== gatA – PTS system galactitol-specific EIIA component in Escherichia coli ==

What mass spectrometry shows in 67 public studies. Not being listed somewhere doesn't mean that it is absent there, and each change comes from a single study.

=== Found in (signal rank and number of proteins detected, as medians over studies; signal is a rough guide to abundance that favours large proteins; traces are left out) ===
biofilm | no. 140 of 2100 (2 studies)
cultured cells (Escherichia coli with Piromyces finnis) | no. 130 of 1600 (1 study)
cultured cells (Escherichia coli with Escherichia phage hildybeyeler) | no. 190 of 2400 (1 study)
adhered cells | no. 180 of 1000 (1 study)
cultured cells | no. 310 of 1700 (49 studies, middle half 150 to 450)
cultured cells (Escherichia coli with Escherichia virus T7) | no. 580 of 2700 (1 study)
cultured cells (Escherichia coli with Eggerthella lenta) | no. 420 of 1300 (1 study)
bdelloplasts (Escherichia coli with Bdellovibrio bacteriovorus) | no. 330 of 670 (1 study)

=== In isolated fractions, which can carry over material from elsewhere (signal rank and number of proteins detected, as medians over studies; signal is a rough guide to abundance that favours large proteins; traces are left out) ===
cultured cells, Tris-soluble fraction | no. 66 of 830 (1 study)
cultured cells, outer membrane | no. 58 of 400 (1 study)
cultured cells, membrane vesicles, gradient fraction 11 | no. 280 of 1900 (1 study)
cultured cells, soluble fraction | no. 320 of 2100 (1 study)
culture medium (Escherichia phage lambda with Escherichia coli) | no. 350 of 1500 (1 study)
cultured cells, insoluble fraction | no. 410 of 2000 (2 studies, 400 to 430)
cultured cells, membrane vesicles | no. 430 of 1500 (1 study)
cultured cells, soluble high molecular weight fraction | no. 540 of 1800 (1 study)
cultured cells, membrane vesicles, gradient fraction 8 | no. 580 of 2000 (1 study)

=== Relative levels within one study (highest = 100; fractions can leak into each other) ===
fractions of cultured cells: Tris-soluble fraction 100, Tris/SDS-soluble fraction 31, Tris/Triton X-100-soluble fraction 11

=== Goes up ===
Escherichia coli W3110 Δrha cells carrying a rhamnose-inducible expression vector, grown in LB; periplasmic hGH production (DsbA signal peptide) vs empty vector: 3.4x (n=3)
Escherichia coli W3110 Δrha cells carrying a rhamnose-inducible expression vector, grown in LB; periplasmic hGH production (OmpA signal peptide) vs empty vector: 2.9x (n=3)
uropathogenic Escherichia coli CFT073 cells grown in MOPS glucose minimal medium; aerobic vs anaerobic growth, wild type: 21x (n=3)
Escherichia coli K-12 DH5α cells grown in M9LB medium; early stationary phase vs exponential phase: 2.2x (n=3)
Escherichia coli BW25113 cells grown anaerobically in LB with nitrate; tusA deletion vs wild type: 3x (n=3)
engineered E. coli strain MX203 cultures; 0.5 mM IPTG vs no IPTG, phaB plasmid: 1.5x (n=3)

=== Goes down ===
Escherichia coli cells; pta mutant vs wild type: 1.8x (n=3)
Escherichia coli K-12 cells; editing-deficient IleRS vs wild-type IleRS, both with clpB deletion and valine added: 2.7x (n=4)
Escherichia coli K-12 cells; editing-deficient IleRS vs wild-type IleRS, both with clpB deletion and norvaline added: 3.3x (n=4)
Escherichia coli K-12 cells; valine added vs no addition, editing-deficient IleRS with clpB deletion: 3.9x (n=4)
Escherichia coli K-12 cells; norvaline added vs no addition, editing-deficient IleRS with clpB deletion: 2.2x (n=4)
Escherichia coli K-12 cells; valine added vs no addition, editing-deficient IleRS: 2.9x (n=4)
Escherichia coli W3110 Δrha cells carrying a rhamnose-inducible expression vector, grown in LB; periplasmic hGH production (PhoA signal peptide) vs empty vector: quantified only in empty vector (n=3)
uropathogenic Escherichia coli CFT073 cells grown in MOPS glucose minimal medium; fur deletion vs wild type, anaerobic growth: 3.5x (n=3)
uropathogenic Escherichia coli CFT073 cells grown in MOPS glucose minimal medium; fur ryhB double deletion vs wild type, aerobic growth: 8x (n=3)
Escherichia coli K-12 MG1655 cells grown in MOPS glucose minimal medium; fur deletion vs wild type, aerobic growth: 1.6x (n=3)
Escherichia coli K-12 MG1655 cells grown in MOPS glucose minimal medium; aerobic vs anaerobic growth, wild type: 2.5x (n=3)
Escherichia coli K-12 cells growing in LB; 90 min outgrowth vs stationary phase (0 min): 20x (n=2)
Escherichia coli K-12 DH5α cells grown in M9LB medium; exponential phase vs lag phase: 1.3x (n=3)
Escherichia coli K-12 MG1655 cells grown in Gutnick minimal medium and nitrogen-starved for 24 h; sdsR deletion vs wild type: 1.7x (n=3)
Escherichia coli K-12 MG1655 cells grown in Gutnick minimal medium and nitrogen-starved for 24 h; hfq deletion vs wild type: 1.8x (n=3)
Escherichia coli ATCC 25922 grown to early stationary phase in Mueller-Hinton broth; nitroxoline-resistant mutant M1 vs wild type: quantified only in wild type (n=4)
Escherichia coli ATCC 25922 grown to early stationary phase in Mueller-Hinton broth; nitroxoline-resistant mutant M7 vs wild type: quantified only in wild type (n=4)
Escherichia coli K-12 MG1655 cultures; lon E240K suppressor vs rnpA49 parent, both at 30 C: 1.4x (n=2)
Escherichia coli BW25113 cells grown anaerobically in LB with nitrate; 2,2'-dipyridyl (iron chelation) vs no chelator, in tusA deletion: 1.5x (n=3)
engineered formatotrophic Escherichia coli K4 strains carrying the mevalonate pathway plasmid; K4M* strain vs K4e parental strain, during mevalonate production: 1.7x (n=4)
engineered formatotrophic Escherichia coli K4 strains carrying the mevalonate pathway plasmid; evolved K4Me1 vs K4e parental strain, during mevalonate production: 2.1x (n=4)
Escherichia coli BW25113 cells grown in M9 minimal medium; glucose plus casamino acids vs glucose only, wild type: 4x (n=3)
Escherichia coli BW25113 cells grown in M9 minimal medium; glucose plus casamino acids vs glucose only, argR deletion: 3.1x (n=3)
Escherichia coli cells grown in M9 minimal medium; glucose plus casamino acids vs glucose only, strain LY177: 3.7x (n=3)
soluble fraction of E. coli delta metC cells grown in minimal medium to stationary phase; Resc4 expression vs natural metC expression: 3.2x (n=3)

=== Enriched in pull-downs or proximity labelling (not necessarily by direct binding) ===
probe-labelled Escherichia coli K-12 cells, avidin pull-down; probe A-PM-P2 10 µM vs DMSO: 2.4x (n=4)
probe-labelled Escherichia coli K-12 cells, avidin pull-down; probe A-PM-P2 50 µM vs DMSO: 7.3x (n=4)
probe-labelled proteins enriched from live Escherichia coli K12 ΔpdxJ cells; PL6 probe enrichment vs DMSO: 5.4x (n=3)
soluble lysate of Escherichia coli on Ni-NTA columns; Resc4 pull-down vs column without bait: 17x (n=2)

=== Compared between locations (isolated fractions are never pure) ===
Escherichia coli K-12 MG1655 cells grown in LB to early stationary phase; Tris/Triton X-100-soluble fraction vs Tris-soluble fraction: 6x lower (n=3)
Escherichia coli K-12 MG1655 cells grown in LB to early stationary phase; Tris/SDS-soluble fraction vs Tris-soluble fraction: 3.2x lower (n=3)